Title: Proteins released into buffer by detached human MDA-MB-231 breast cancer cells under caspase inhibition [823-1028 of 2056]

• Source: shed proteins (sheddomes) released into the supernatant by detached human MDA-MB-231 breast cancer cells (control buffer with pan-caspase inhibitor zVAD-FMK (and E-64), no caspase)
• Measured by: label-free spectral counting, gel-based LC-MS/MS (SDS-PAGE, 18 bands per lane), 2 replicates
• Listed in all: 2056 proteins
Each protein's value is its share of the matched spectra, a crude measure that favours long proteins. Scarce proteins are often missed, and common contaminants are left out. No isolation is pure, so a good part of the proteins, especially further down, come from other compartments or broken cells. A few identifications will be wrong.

823. Myosin light polypeptide 6 (MYL6) | 250 ppm
824. Small ribosomal subunit protein uS13 (RPS18) | 250 ppm, known location: cytoplasm
825. Formin-like protein 1 (FMNL1) | 250 ppm, known location: cytoplasm and cell membrane
826. Serine/threonine-protein phosphatase 5 (PPP5C) | 250 ppm, known location: nucleus and cytoplasm
827. Histone-binding protein RBBP4 (RBBP4) | 250 ppm, known location: nucleus and chromosome
828. Aldo-keto reductase family 1 member C3 (AKR1C3) | 250 ppm, known location: cytoplasm
829. DNA replication licensing factor MCM7 (MCM7) | 250 ppm, known location: nucleus and chromosome
830. Anillin (ANLN) | 250 ppm, known location: nucleus and cytoplasm
831. Peptidyl-prolyl cis-trans isomerase FKBP5 (FKBP5) | 250 ppm, known location: cytoplasm and nucleus
832. Glyoxalase domain-containing protein 4 (GLOD4) | 250 ppm, known location: mitochondrion
833. Porphobilinogen deaminase (HMBS) | 250 ppm, known location: cytoplasm and cytosol
834. Splicing factor 3A subunit 1 (SF3A1) | 250 ppm, known location: nucleus
835. Caprin-1 (CAPRIN1) | 250 ppm, known location: cytoplasm and cytoplasmic ribonucleoprotein granule
836. Lamina-associated polypeptide 2, isoform alpha (TMPO) | 250 ppm, known location: nucleus and chromosome
837. Sepiapterin reductase (SPR) | 250 ppm, known location: cytoplasm
838. Eukaryotic translation initiation factor 4 gamma 2 (EIF4G2) | 250 ppm
839. Src substrate cortactin (CTTN) | 250 ppm, known location: cytoplasm and cytoskeleton
840. ATP-binding cassette sub-family F member 1 (ABCF1) | 250 ppm, known location: cytoplasm and nucleus
841. Oxysterol-binding protein-related protein 3 (OSBPL3) | 250 ppm, known location: endoplasmic reticulum and cytoplasm
842. PDZ and LIM domain protein 5 (PDLIM5) | 240 ppm, known location: postsynaptic density and presynapse
843. Phenylalanine--tRNA ligase beta subunit (FARSB) | 240 ppm, known location: cytoplasm
844. E3 ubiquitin-protein ligase NEDD4-like (NEDD4L) | 240 ppm, known location: cytoplasm and Golgi
845. Phosphomevalonate kinase (PMVK) | 240 ppm, known location: cytoplasm and cytosol
846. Serpin B9 (SERPINB9) | 240 ppm, known location: cytoplasm
847. Histone H2B type 1-L (H2BC13/H2BC14/H2BC15/…) | 240 ppm, known location: nucleus and chromosome
848. D-aminoacyl-tRNA deacylase 1 (DTD1) | 240 ppm, known location: nucleus and cytoplasm
849. Small nuclear ribonucleoprotein Sm D3 (SNRPD3) | 240 ppm, known location: cytoplasm and cytosol
850. BRCA2 and CDKN1A-interacting protein (BCCIP) | 240 ppm, known location: nucleus and cytoplasm
851. Ubiquitin-conjugating enzyme E2 T (UBE2T) | 240 ppm, known location: nucleus
852. Large ribosomal subunit protein uL23 (RPL23A) | 240 ppm, known location: cytoplasm and nucleus
853. Septin-11 (SEPTIN11) | 240 ppm, known location: cytoplasm and cytoskeleton
854. Small ribosomal subunit protein eS17 (RPS17) | 240 ppm, known location: cytoplasm and nucleus
855. COP9 signalosome complex subunit 6 (COPS6) | 240 ppm, known location: nucleus and cytoplasm
856. Ran-specific GTPase-activating protein (RANBP1) | 240 ppm
857. 5'-AMP-activated protein kinase subunit gamma-1 (PRKAG1) | 240 ppm
858. Isopentenyl-diphosphate Delta-isomerase 1 (IDI1) | 240 ppm, known location: peroxisome
859. U6 snRNA-associated Sm-like protein LSm2 (LSM2) | 240 ppm, known location: nucleus
860. Exosome RNA helicase MTR4 (MTREX) | 240 ppm, known location: nucleus and nucleoplasm
861. 5-hydroxymethyl-dUMP N-hydrolase (DNPH1) | 240 ppm, known location: cytoplasm and nucleus
862. ADP-ribosylation factor 4 (ARF4) | 240 ppm, known location: Golgi and membrane
863. Ubiquitin-like protein NEDD8 (NEDD8) | 240 ppm, known location: nucleus
864. V-type proton ATPase subunit C 1 (ATP6V1C1) | 240 ppm, known location: cytoplasmic vesicle and secretory vesicle
865. Inactive tyrosine-protein kinase 7 (PTK7) | 240 ppm, known location: membrane and cell junction
866. Small nuclear ribonucleoprotein-associated proteins B and B' (SNRPB/SNRPN) | 240 ppm, known location: cytoplasm and cytosol
867. DNA mismatch repair protein Msh2 (MSH2) | 240 ppm, known location: nucleus and chromosome
868. Eukaryotic translation initiation factor 3 subunit G (EIF3G) | 240 ppm, known location: cytoplasm and nucleus
869. ATP-dependent RNA helicase DHX29 (DHX29) | 240 ppm, known location: cytoplasm
870. Proteasome assembly chaperone 3 (PSMG3) | 240 ppm
871. FAS-associated factor 1 (FAF1) | 240 ppm, known location: nucleus
872. Glutathione S-transferase omega-1 (GSTO1) | 240 ppm, known location: cytoplasm and cytosol
873. Serine/threonine-protein phosphatase PP1-beta catalytic subunit (PPP1CB) | 230 ppm, known location: cytoplasm and nucleus
874. Long-chain-fatty-acid--CoA ligase 4 (ACSL4) | 230 ppm, known location: mitochondrion and peroxisome
875. CD44 antigen (CD44) | 230 ppm, known location: cell membrane and cell projection
876. Constitutive coactivator of PPAR-gamma-like protein 1 (FAM120A) | 230 ppm, known location: cytoplasm and cell membrane
877. Lys-63-specific deubiquitinase BRCC36 (BRCC3) | 230 ppm, known location: nucleus and cytoplasm
878. E3 ubiquitin-protein ligase listerin (LTN1) | 230 ppm, known location: cytoplasm and cytosol
879. Phosphoacetylglucosamine mutase (PGM3) | 230 ppm
880. Proteasome subunit beta type-9 (PSMB9) | 230 ppm, known location: cytoplasm and nucleus
881. Protein disulfide-isomerase A3 (PDIA3) | 230 ppm, known location: endoplasmic reticulum and melanosome
882. Bleomycin hydrolase (BLMH) | 230 ppm, known location: cytoplasm and cytoplasmic granule
883. Prostaglandin reductase 1 (PTGR1) | 230 ppm, known location: cytoplasm
884. Acireductone dioxygenase (ADI1) | 220 ppm, known location: cytoplasm and nucleus
885. Serine/threonine-protein phosphatase 2A catalytic subunit alpha isoform (PPP2CA) | 220 ppm, known location: cytoplasm and nucleus
886. Serine/threonine-protein kinase OSR1 (OXSR1) | 220 ppm, known location: cytoplasm
887. Actin-related protein 2/3 complex subunit 1B (ARPC1B) | 220 ppm, known location: cytoplasm and cytoskeleton
888. ADP-ribosylation factor-like protein 8A (ARL8A/ARL8B) | 220 ppm, known location: late endosome membrane and lysosome
889. Small ribosomal subunit protein uS9 (RPS16) | 220 ppm, known location: cytoplasm and nucleus
890. Rabankyrin-5 (ANKFY1) | 220 ppm, known location: cytoplasm and endosome membrane
891. Ras-related protein Rab-1B (RAB1B) | 220 ppm, known location: cytoplasm and membrane
892. Annexin A4 (ANXA4) | 220 ppm, known location: zymogen granule membrane
893. SUMO-conjugating enzyme UBC9 (UBE2I) | 220 ppm, known location: nucleus and cytoplasm
894. Putative protein-lysine deacylase ABHD14B (ABHD14B) | 220 ppm, known location: cytoplasm and nucleus
895. Large ribosomal subunit protein eL30 (RPL30) | 220 ppm, known location: cytoplasm
896. DNA ligase 1 (LIG1) | 220 ppm, known location: nucleus
897. Glutamate-rich WD repeat-containing protein 1 (GRWD1) | 220 ppm, known location: nucleus and nucleolus
898. BH3-interacting domain death agonist (BID) | 220 ppm, known location: cytoplasm and mitochondrion
899. Proteasome assembly chaperone 4 (PSMG4) | 220 ppm
900. Molybdopterin synthase catalytic subunit (MOCS2) | 220 ppm, known location: cytoplasm and cytosol
901. Coatomer subunit zeta-1 (COPZ1) | 220 ppm, known location: cytoplasm and Golgi
902. Protein MON2 homolog (MON2) | 220 ppm, known location: early endosome membrane
903. ERO1-like protein alpha (ERO1A) | 220 ppm, known location: endoplasmic reticulum and Golgi
904. N-acetyltaurine hydrolase (PTER) | 220 ppm, known location: cytoplasm and cytosol
905. U1 small nuclear ribonucleoprotein A (SNRPA) | 220 ppm, known location: nucleus
906. Coronin-7 (CORO7) | 220 ppm, known location: Golgi and cytoplasmic vesicle
907. Replication protein A 32 kDa subunit (RPA2) | 220 ppm, known location: nucleus and pml body
908. Interferon-induced 35 kDa protein (IFI35) | 220 ppm, known location: cytoplasm and nucleus
909. Eukaryotic translation initiation factor 2 subunit 3 (EIF2S3/EIF2S3B) | 220 ppm, known location: cytoplasm and cytosol
910. Thymidylate synthase (TYMS) | 220 ppm, known location: nucleus and cytoplasm
911. N-alpha-acetyltransferase 50 (NAA50) | 220 ppm, known location: cytoplasm and nucleus
912. Protein O-GlcNAcase (OGA) | 220 ppm, known location: nucleus and cytoplasm
913. Eukaryotic translation initiation factor 4B (EIF4B) | 220 ppm
914. Rho guanine nucleotide exchange factor 18 (ARHGEF18) | 220 ppm, known location: cytoplasm and cytoskeleton
915. Zyxin (ZYX) | 220 ppm, known location: cytoplasm and cytoskeleton
916. Ester hydrolase C11orf54 (C11orf54) | 220 ppm, known location: nucleus and cytoplasm
917. Mini-chromosome maintenance complex-binding protein (MCMBP) | 220 ppm, known location: nucleus
918. Translation initiation factor eIF2B subunit alpha (EIF2B1) | 220 ppm, known location: cytoplasm and cytosol
919. Drebrin (DBN1) | 220 ppm, known location: cytoplasm and cell projection
920. Pyridoxal kinase (PDXK) | 220 ppm, known location: cytoplasm and cytosol
921. Serine/threonine-protein phosphatase 4 catalytic subunit (PPP4C) | 220 ppm, known location: cytoplasm and nucleus
922. Ubiquitin-conjugating enzyme E2 K (UBE2K) | 220 ppm, known location: cytoplasm
923. Elongation factor 1-alpha 2 (EEF1A2) | 220 ppm, known location: endoplasmic reticulum
924. Signal recognition particle subunit SRP72 (SRP72) | 220 ppm, known location: cytoplasm and endoplasmic reticulum
925. E3 ubiquitin-protein ligase HECTD1 (HECTD1) | 210 ppm
926. Deoxyribose-phosphate aldolase (DERA) | 210 ppm, known location: cytoplasm and cytoplasmic granule
927. Ubiquitin-conjugating enzyme E2 variant 2 (UBE2V2) | 210 ppm
928. PDZ domain-containing protein GIPC1 (GIPC1) | 210 ppm, known location: cytoplasm and membrane
929. U6 snRNA-associated Sm-like protein LSm4 (LSM4) | 210 ppm, known location: nucleus
930. Unconventional myosin-VI (MYO6) | 210 ppm, known location: Golgi and nucleus
931. Rho-related GTP-binding protein RhoG (RHOG) | 210 ppm, known location: cell membrane
932. GMP reductase 2 (GMPR2) | 210 ppm
933. Heterogeneous nuclear ribonucleoprotein A/B (HNRNPAB) | 210 ppm, known location: nucleus and cytoplasm
934. Glucosamine-6-phosphate deaminase 1 (GNPDA1) | 210 ppm, known location: cytoplasm
935. Proteasome assembly chaperone 1 (PSMG1) | 210 ppm, known location: cytoplasm and endoplasmic reticulum
936. Synaptobrevin homolog YKT6 (YKT6) | 210 ppm, known location: cytoplasm and cytosol
937. Stathmin (STMN1) | 210 ppm, known location: cytoplasm and cytoskeleton
938. Aldehyde dehydrogenase family 16 member A1 (ALDH16A1) | 210 ppm
939. Interleukin-18 (IL18) | 210 ppm, known location: cytoplasm and cytosol
940. Acyl-protein thioesterase 1 (LYPLA1) | 210 ppm, known location: cytoplasm and cell membrane
941. Tensin-3 (TNS3) | 210 ppm, known location: cell junction and focal adhesion
942. COMM domain-containing protein 9 (COMMD9) | 210 ppm, known location: nucleus and cytoplasmic vesicle
943. Alpha-parvin (PARVA) | 210 ppm, known location: cell junction and focal adhesion
944. Ectopic P granules protein 5 homolog (EPG5) | 210 ppm, known location: cytoplasm and perinuclear region
945. NSFL1 cofactor p47 (NSFL1C) | 210 ppm, known location: nucleus and Golgi
946. N-acetyl-D-glucosamine kinase (NAGK) | 210 ppm
947. 26S proteasome non-ATPase regulatory subunit 14 (PSMD14) | 210 ppm
948. Heterogeneous nuclear ribonucleoprotein U-like protein 2 (HNRNPUL2) | 210 ppm, known location: nucleus
949. Ribosome maturation protein SBDS (SBDS) | 210 ppm, known location: cytoplasm and nucleus
950. GDP-mannose 4,6 dehydratase (GMDS) | 210 ppm
951. 3-mercaptopyruvate sulfurtransferase (MPST) | 210 ppm, known location: cytoplasm and mitochondrion
952. Actin-like protein 6A (ACTL6A) | 210 ppm, known location: nucleus
953. Large ribosomal subunit protein eL27 (RPL27) | 210 ppm, known location: cytoplasm and cytosol
954. Ubiquitin/ISG15-conjugating enzyme E2 L6 (UBE2L6) | 210 ppm
955. BPTF-associated chromatin complex component 1 (BACC1) | 210 ppm, known location: nucleus
956. Maestro heat-like repeat-containing protein family member 1 (MROH1) | 210 ppm, known location: lysosome
957. Diphthine methyl ester synthase (DPH5) | 210 ppm
958. Centromere/kinetochore protein zw10 homolog (ZW10) | 210 ppm, known location: cytoplasm and endoplasmic reticulum
959. Cullin-5 (CUL5) | 210 ppm, known location: nucleus
960. Methylosome protein WDR77 (WDR77) | 210 ppm, known location: nucleus and cytoplasm
961. Translation initiation factor eIF2B subunit gamma (EIF2B3) | 210 ppm, known location: cytoplasm and cytosol
962. Histone H4 (H4C1) | 210 ppm, known location: nucleus and chromosome
963. Putative hydrolase DDAH2 (DDAH2) | 210 ppm, known location: cytoplasm and mitochondrion
964. Glomulin (GLMN) | 210 ppm
965. Hsp70-binding protein 1 (HSPBP1) | 210 ppm
966. Septin-10 (SEPTIN10) | 210 ppm, known location: cytoplasm and cytoskeleton
967. PITH domain-containing protein 1 (PITHD1) | 210 ppm, known location: cytoplasm
968. Glutathione S-transferase Mu 2 (GSTM2) | 210 ppm, known location: cytoplasm
969. Cleavage and polyadenylation specificity factor subunit 3 (CPSF3) | 210 ppm, known location: nucleus
970. Dipeptidyl peptidase 9 (DPP9) | 210 ppm, known location: cytoplasm and cytosol
971. Rho GTPase-activating protein 18 (ARHGAP18) | 210 ppm, known location: cytoplasm
972. WD repeat-containing protein 5 (WDR5) | 210 ppm, known location: nucleus
973. Ribonuclease P protein subunit p30 (RPP30) | 210 ppm, known location: nucleus and nucleolus
974. Small ribosomal subunit protein eS21 (RPS21) | 210 ppm, known location: cytoplasm and cytosol
975. tRNA (guanine(26)-N(2))-dimethyltransferase (TRMT1) | 200 ppm, known location: mitochondrion and nucleus
976. RNA-binding protein FUS (FUS) | 200 ppm, known location: nucleus
977. Gamma-glutamylcyclotransferase (GGCT) | 200 ppm
978. Lipopolysaccharide-responsive and beige-like anchor protein (LRBA) | 200 ppm, known location: cell membrane and endoplasmic reticulum
979. cAMP-dependent protein kinase type I-alpha regulatory subunit (PRKAR1A) | 200 ppm, known location: cell membrane
980. Diphosphoinositol polyphosphate phosphohydrolase 1 (NUDT3) | 190 ppm, known location: cytoplasm and nucleus
981. Ragulator complex protein LAMTOR3 (LAMTOR3) | 190 ppm, known location: late endosome membrane
982. Hepatoma-derived growth factor-related protein 2 (HDGFL2) | 190 ppm, known location: nucleus and cytoplasm
983. Serpin H1 (SERPINH1) | 190 ppm, known location: endoplasmic reticulum
984. Chromobox protein homolog 5 (CBX5) | 190 ppm, known location: nucleus and chromosome
985. Deoxycytidylate deaminase (DCTD) | 190 ppm
986. GDP-L-fucose synthase (GFUS) | 190 ppm
987. Afadin (AFDN) | 190 ppm, known location: cell junction and adherens junction
988. DCN1-like protein 1 (DCUN1D1) | 190 ppm, known location: nucleus and cytoplasm
989. Ras-related protein Rab-35 (RAB35) | 190 ppm, known location: cell membrane and membrane
990. Activated RNA polymerase II transcriptional coactivator p15 (SUB1) | 190 ppm, known location: nucleus
991. Ras-related protein Rab-8A (RAB8A) | 190 ppm, known location: cell membrane and Golgi
992. Epidermal growth factor receptor (EGFR) | 190 ppm, known location: cell membrane and endoplasmic reticulum
993. Ribonucleoside-diphosphate reductase large subunit (RRM1) | 190 ppm, known location: cytoplasm
994. AP-3 complex subunit mu-1 (AP3M1) | 190 ppm, known location: Golgi and cytoplasmic vesicle membrane
995. Ferritin heavy chain (FTH1) | 190 ppm, known location: cytoplasm and lysosome
996. Mannose-6-phosphate isomerase (MPI) | 190 ppm, known location: cytoplasm
997. Exosome complex component CSL4 (EXOSC1) | 190 ppm, known location: nucleus and nucleolus
998. Ras-related protein Rap-1b (RAP1B/RAP1BL) | 190 ppm, known location: cell membrane and cytoplasm
999. Guanine nucleotide-binding protein G(i) subunit alpha-2 (GNAI2) | 190 ppm, known location: cytoplasm and cytoskeleton
1000. MAP kinase-activated protein kinase 3 (MAPKAPK3) | 190 ppm, known location: nucleus and cytoplasm
1001. Isochorismatase domain-containing protein 1 (ISOC1) | 190 ppm
1002. Inositol-3-phosphate synthase 1 (ISYNA1) | 190 ppm, known location: cytoplasm
1003. Tight junction protein 2 (TJP2) | 190 ppm, known location: cell junction and adherens junction
1004. Heterogeneous nuclear ribonucleoprotein D-like (HNRNPDL) | 190 ppm, known location: nucleus and cytoplasm
1005. Mitotic spindle assembly checkpoint protein MAD2A (MAD2L1) | 190 ppm, known location: nucleus and chromosome
1006. Ferritin light chain (FTL) | 190 ppm, known location: cytoplasmic vesicle and autophagosome
1007. Chromobox protein homolog 1 (CBX1) | 190 ppm, known location: nucleus
1008. Crk-like protein (CRKL) | 190 ppm
1009. AP-2 complex subunit mu (AP2M1) | 190 ppm, known location: cell membrane and membrane
1010. 14 kDa phosphohistidine phosphatase (PHPT1) | 190 ppm, known location: cytoplasm
1011. Copper transport protein ATOX1 (ATOX1) | 190 ppm
1012. GON-4-like protein (GON4L) | 190 ppm, known location: nucleus
1013. Urokinase-type plasminogen activator (PLAU) | 190 ppm, known location: secreted
1014. Developmentally-regulated GTP-binding protein 1 (DRG1) | 190 ppm, known location: nucleus and cytoplasm
1015. Reticulon-4 (RTN4) | 190 ppm, known location: endoplasmic reticulum and cell membrane
1016. Serine/arginine-rich splicing factor 10 (SRSF10) | 190 ppm, known location: nucleus and cytoplasm
1017. Exosome complex exonuclease RRP44 (DIS3) | 190 ppm, known location: cytoplasm and nucleus
1018. Poly(A) polymerase alpha (PAPOLA) | 190 ppm, known location: cytoplasm and nucleus
1019. Gasdermin-E (GSDME) | 190 ppm, known location: cell membrane and cytoplasm
1020. LIM and SH3 domain protein 1 (LASP1) | 190 ppm, known location: cytoplasm and cell cortex
1021. Ribose-5-phosphate isomerase (RPIA) | 190 ppm
1022. Replication protein A 14 kDa subunit (RPA3) | 190 ppm, known location: nucleus
1023. Ubiquitin-like domain-containing CTD phosphatase 1 (UBLCP1) | 190 ppm, known location: nucleus
1024. Cleavage stimulation factor subunit 2 tau variant (CSTF2T) | 190 ppm, known location: nucleus
1025. DNA mismatch repair protein Msh6 (MSH6) | 190 ppm, known location: nucleus and chromosome
1026. Proteasome subunit alpha type-3 (PSMA3) | 190 ppm, known location: cytoplasm and nucleus
1027. Serine/arginine-rich splicing factor 1 (SRSF1) | 190 ppm, known location: cytoplasm and nucleus
1028. Guanylate-binding protein 1 (GBP1) | 190 ppm, known location: cytoplasmic vesicle membrane and Golgi